## SAOUHSC_00320 – FMN-dependent NADPH-azoreductase, Staphylococcus aureus [Q2G135]

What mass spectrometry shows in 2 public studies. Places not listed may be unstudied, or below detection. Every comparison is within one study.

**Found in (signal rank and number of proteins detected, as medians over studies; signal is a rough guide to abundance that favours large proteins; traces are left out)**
* cultured cells: rank 1100 of 1600 (1 study)

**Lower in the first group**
* monensin-resistant mutant 2 vs susceptible parent strain [Staphylococcus aureus USA300 JE2 strains grown in Mueller-Hinton broth]: 1.6-fold (n=2)
* monensin-resistant mutant 4 vs susceptible parent strain [Staphylococcus aureus USA300 JE2 strains grown in Mueller-Hinton broth]: 1.8-fold (n=2)